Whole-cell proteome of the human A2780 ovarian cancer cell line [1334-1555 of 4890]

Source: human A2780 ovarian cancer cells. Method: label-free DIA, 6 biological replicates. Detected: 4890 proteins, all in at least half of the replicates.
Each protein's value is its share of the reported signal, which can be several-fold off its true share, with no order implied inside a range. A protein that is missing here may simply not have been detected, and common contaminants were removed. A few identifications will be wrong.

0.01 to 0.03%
- Beta-centractin (ACTR1B/ACTR1A)
- Ankyrin repeat domain-containing protein 17 (ANKRD17/ANKHD1)
- AP-1 complex subunit gamma-1 (AP1G1)
- Copper transport protein ATOX1 (ATOX1)
- V-type proton ATPase subunit B, kidney isoform (ATP6V1B1/ATP6V1B2)
- BPTF-associated chromatin complex component 1 (BACC1)
- B-cell receptor-associated protein 31 (BCAP31)
- BRCA2 and CDKN1A-interacting protein (BCCIP)
- Cyclin-dependent kinase 9 (CDK9)
- Centrosomal protein of 170 kDa (CEP170)
- Charged multivesicular body protein 4b (CHMP4B)
- Contactin-associated protein 1 (CNTNAP1)
- Oxygen-dependent coproporphyrinogen-III oxidase, mitochondrial (CPOX)
- Casein kinase I isoform alpha (CSNK1A1)
- m7GpppX diphosphatase (DCPS)
- dCTP pyrophosphatase 1 (DCTPP1)
- Putative hydrolase DDAH2 (DDAH2)
- Probable ATP-dependent RNA helicase DDX47 (DDX47)
- Delta(24)-sterol reductase (DHCR24)
- Dihydrolipoyl dehydrogenase, mitochondrial (DLD)
- Disks large homolog 1 (DLG1)
- Aspartyl aminopeptidase (DNPEP)
- Segment polarity protein dishevelled homolog DVL-2 (DVL2)
- Cytoplasmic dynein 1 intermediate chain 2 (DYNC1I2)
- Enhancer of mRNA-decapping protein 4 (EDC4)
- Early endosome antigen 1 (EEA1)
- Eukaryotic translation elongation factor 1 epsilon-1 (EEF1E1)
- Eukaryotic translation initiation factor 1b (EIF1B/EIF1)
- Eukaryotic initiation factor 4A-II (EIF4A2)
- Zinc phosphodiesterase ELAC protein 2 (ELAC2)
- Elongator complex protein 3 (ELP3)
- Frataxin, mitochondrial (FXN)
- Galactokinase (GALK1)
- Glutamate--cysteine ligase regulatory subunit (GCLM)
- N-acetylglucosamine-6-sulfatase (GNS)
- Probable glutathione peroxidase 8 (GPX8)
- Glycogenin-1 (GYG1)
- Histone H1.0 (H1-0)
- Heme-binding protein 1 (HEBP1)
- E3 ubiquitin-protein ligase HUWE1 (HUWE1)
- Immediate early response 3-interacting protein 1 (IER3IP1)
- Kelch repeat and BTB domain-containing protein 4 (KBTBD4)
- Kynurenine--oxoglutarate transaminase 3 (KYAT3)
- Ribosomal biogenesis protein LAS1L (LAS1L)
- Mitochondrial proton/calcium exchanger protein (LETM1)
- Protein MIX23 (MIX23)
- Malectin (MLEC)
- Large ribosomal subunit protein uL23m (MRPL23)
- Large ribosomal subunit protein mL62 (MRPL58)
- Small ribosomal subunit protein uS17m (MRPS17)
- Small ribosomal subunit protein mS23 (MRPS23)
- Small ribosomal subunit protein uS3m (MRPS24)
- N-alpha-acetyltransferase 50 (NAA50)
- BOS complex subunit NCLN (NCLN)
- Protein NDRG3 (NDRG3)
- NADH dehydrogenase [ubiquinone] 1 alpha subcomplex subunit 12 (NDUFA12)
- NADH dehydrogenase [ubiquinone] 1 beta subcomplex subunit 10 (NDUFB10)
- NIF3-like protein 1 (NIF3L1)
- Nucleolar complex protein 2 homolog (NOC2L)
- BOS complex subunit NOMO1 (NOMO1)
- NudC domain-containing protein 1 (NUDCD1)
- NudC domain-containing protein 2 (NUDCD2)
- Nucleoporin Nup37 (NUP37)
- Nuclear pore complex protein Nup88 (NUP88)
- Nuclear transport factor 2 (NUTF2)
- Otoancorin (OTOA)
- Poly(A) polymerase alpha (PAPOLA)
- Protein polybromo-1 (PBRM1)
- Pterin-4-alpha-carbinolamine dehydratase 2 (PCBD2)
- Pericentriolar material 1 protein (PCM1)
- Programmed cell death protein 4 (PDCD4)
- Xaa-Pro dipeptidase (PEPD)
- Peroxisomal membrane protein PEX14 (PEX14)
- Prefoldin subunit 1 (PFDN1)
- Phosphopentomutase (PGM2)
- PHD finger-like domain-containing protein 5A (PHF5A)
- Putative phospholipase B-like 2 (PLBD2)
- Plastin-3 (PLS3)
- Polyribonucleotide nucleotidyltransferase 1, mitochondrial (PNPT1)
- Serine/threonine-protein phosphatase 4 regulatory subunit 1 (PPP4R1)
- cAMP-dependent protein kinase catalytic subunit alpha (PRKACA/PRKACB)
- U4/U6 small nuclear ribonucleoprotein Prp3 (PRPF3)
- Pumilio homolog 3 (PUM3)
- Ras-related protein Rab-4A (RAB4A)
- Ras-related protein Rab-6A (RAB6A)
- Ran GTPase-activating protein 1 (RANGAP1)
- RNA-binding protein 25 (RBM25)
- RNA-binding protein 26 (RBM26)
- RNA-binding protein 3 (RBM3)
- Chaperone Ric-8A (RIC8A)
- Regulation of nuclear pre-mRNA domain-containing protein 1B (RPRD1B)
- Ribosomal protein S6 kinase alpha-3 (RPS6KA3)
- U3 small nucleolar RNA-interacting protein 2 (RRP9)
- RNA polymerase-associated protein RTF1 homolog (RTF1)
- Protein S100-A11 (S100A11)
- Protein scribble homolog (SCRIB)
- Protein SEC13 homolog (SEC13)
- SWI/SNF-related matrix-associated actin-dependent regulator of chromatin subfamily A member 1 (SMARCA1)
- Structural maintenance of chromosomes flexible hinge domain-containing protein 1 (SMCHD1)
- Vacuolar-sorting protein SNF8 (SNF8)
- Serine/arginine-rich splicing factor 2 (SRSF2)
- Serine/arginine-rich splicing factor 6 (SRSF6)
- Serine/threonine-protein kinase 25 (STK25/STK26)
- Tubulin-folding cofactor B (TBCB)
- Transducin beta-like protein 3 (TBL3)
- Protein THEM6 (THEM6)
- Fructose-2,6-bisphosphatase TIGAR (TIGAR)
- Mitochondrial import inner membrane translocase subunit TIM50 (TIMM50)
- Transmembrane emp24 domain-containing protein 9 (TMED9)
- Lamina-associated polypeptide 2, isoform alpha (TMPO)
- Protein disulfide-isomerase TMX3 (TMX3)
- Ubiquitin-conjugating enzyme E2 T (UBE2T)
- UBX domain-containing protein 7 (UBXN7)
- Cytochrome b-c1 complex subunit 7 (UQCRB)
- Ubiquitin carboxyl-terminal hydrolase 10 (USP10)
- U3 small nucleolar RNA-associated protein 4 homolog (UTP4)
- Valine--tRNA ligase, mitochondrial (VARS2)
- WD repeat-containing protein 75 (WDR75)
- YTH domain-containing family protein 2 (YTHDF2)

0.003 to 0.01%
- Iron-sulfur clusters transporter ABCB7, mitochondrial (ABCB7)
- Peroxisomal acyl-coenzyme A oxidase 1 (ACOX1)
- Alkyldihydroxyacetonephosphate synthase, peroxisomal (AGPS)
- S-adenosylhomocysteine hydrolase-like protein 1 (AHCYL1/AHCYL2)
- AH receptor-interacting protein (AIP)
- Adenylate kinase isoenzyme 6 (AK6)
- Aldehyde dehydrogenase family 3 member A2 (ALDH3A2)
- Annexin A7 (ANXA7)
- AP-3 complex subunit delta-1 (AP3D1)
- AP-3 complex subunit mu-1 (AP3M1)
- Actin-related protein 2/3 complex subunit 3 (ARPC3)
- Outer mitochondrial transmembrane helix translocase (ATAD1)
- Plasma membrane calcium-transporting ATPase 1 (ATP2B1)
- Branched-chain-amino-acid aminotransferase, mitochondrial (BCAT2)
- 2-oxoisovalerate dehydrogenase subunit alpha, mitochondrial (BCKDHA)
- Biliverdin reductase A (BLVRA)
- Ribosome biogenesis protein BMS1 homolog (BMS1)
- 3'(2'),5'-bisphosphate nucleotidase 1 (BPNT1)
- Adenylyl cyclase-associated protein 2 (CAP2)
- Chromobox protein homolog 8 (CBX8)
- CD63 antigen (CD63)
- Serine/threonine-protein kinase MRCK beta (CDC42BPB)
- MICOS complex subunit MIC19 (CHCHD3)
- Carboxymethylenebutenolidase homolog (CMBL)
- Cleavage and polyadenylation specificity factor subunit 3 (CPSF3)
- Carnitine O-palmitoyltransferase 2, mitochondrial (CPT2)
- C-terminal-binding protein 2 (CTBP2)
- CYFIP-related Rac1 interactor B (CYRIB)
- Deoxyhypusine synthase (DHPS)
- H/ACA ribonucleoprotein complex subunit DKC1 (DKC1)
- DnaJ homolog subfamily A member 2 (DNAJA2)
- Dedicator of cytokinesis protein 7 (DOCK7)
- Dr1-associated corepressor (DRAP1)
- Etoposide-induced protein 2.4 homolog (EI24)
- ER membrane protein complex subunit 1 (EMC1)
- ER membrane protein complex subunit 3 (EMC3)
- General transcription factor 3C polypeptide 4 (GTF3C4)
- Heat shock 70 kDa protein 14 (HSPA14)
- Huntingtin-interacting protein K (HYPK)
- Isocitrate dehydrogenase [NAD] subunit alpha, mitochondrial (IDH3A)
- Chromatin-remodeling ATPase INO80 (INO80)
- Leucine carboxyl methyltransferase 1 (LCMT1)
- DNA ligase 1 (LIG1)
- Protein lin-28 homolog A (LIN28A)
- Protein LSM12 (LSM12)
- Mitogen-activated protein kinase 3 (MAPK3)
- Large ribosomal subunit protein uL11m (MRPL11)
- Large ribosomal subunit protein uL18m (MRPL18)
- Large ribosomal subunit protein mL43 (MRPL43)
- Large ribosomal subunit protein uL29m (MRPL47)
- Small ribosomal subunit protein uS14m (MRPS14)
- NEDD8-activating enzyme E1 regulatory subunit (NAE1)
- Nibrin (NBN)
- Nuclear receptor coactivator 5 (NCOA5)
- NADH dehydrogenase [ubiquinone] 1 alpha subcomplex subunit 13 (NDUFA13)
- NADH dehydrogenase [ubiquinone] 1 beta subcomplex subunit 3 (NDUFB3)
- NADH dehydrogenase [ubiquinone] iron-sulfur protein 8, mitochondrial (NDUFS8)
- Adaptin ear-binding coat-associated protein 2 (NECAP2)
- Ribosome quality control complex subunit NEMF (NEMF)
- Nipped-B-like protein (NIPBL)
- Nuclear protein localization protein 4 homolog (NPLOC4)
- Nucleoredoxin (NXN)
- Dynamin-like GTPase OPA1, mitochondrial (OPA1)
- 5-oxoprolinase (OPLAH)
- Protein RRP5 homolog (PDCD11)
- Pyridoxal kinase (PDXK)
- Chronophin (PDXP)
- Phosphoglucomutase-1 (PGM1)
- Phosphatidylinositol-binding clathrin assembly protein (PICALM)
- Phosphomannomutase 2 (PMM2)
- U4/U6 small nuclear ribonucleoprotein Prp31 (PRPF31)
- Proteasome subunit beta type-8 (PSMB8)
- 26S proteasome non-ATPase regulatory subunit 9 (PSMD9)
- Tyrosine-protein phosphatase non-receptor type 11 (PTPN11)
- RNA-binding protein 4 (RBM4)
- RNA 3'-terminal phosphate cyclase-like protein (RCL1)
- Radixin (RDX)
- Replication factor C subunit 3 (RFC3)
- RNA-binding protein with serine-rich domain 1 (RNPS1)
- RNA-binding protein RO60 (RO60)
- Sal-like protein 4 (SALL4)
- Lysosome membrane protein 2 (SCARB2)
- Septin-10 (SEPTIN10)
- Splicing factor 3A subunit 3 (SF3A3)
- Sorting nexin-5 (SNX5)
- Signal recognition particle subunit SRP72 (SRP72)
- Signal recognition particle receptor subunit alpha (SRPRA)
- Small ubiquitin-related modifier 1 (SUMO1)
- Antigen peptide transporter 1 (TAP1)
- TBC1 domain family member 15 (TBC1D15)
- Nucleolysin TIAR (TIAL1)
- Tropomodulin-3 (TMOD3)
- Telomerase RNA component interacting RNase (TRIR)
- Elongation factor Ts, mitochondrial (TSFM)
- Twinfilin-1 (TWF1)
- U2 snRNP-associated SURP motif-containing protein (U2SURP)
- NEDD8-activating enzyme E1 catalytic subunit (UBA3)
- Ubiquitin carboxyl-terminal hydrolase isozyme L3 (UCHL3)
- Uridine-cytidine kinase 2 (UCK2)
- Ubiquitin-fold modifier-conjugating enzyme 1 (UFC1)
- Vesicle-associated membrane protein-associated protein B/C (VAPB)
- WD repeat-containing protein 3 (WDR3)
- ATPase WRNIP1 (WRNIP1)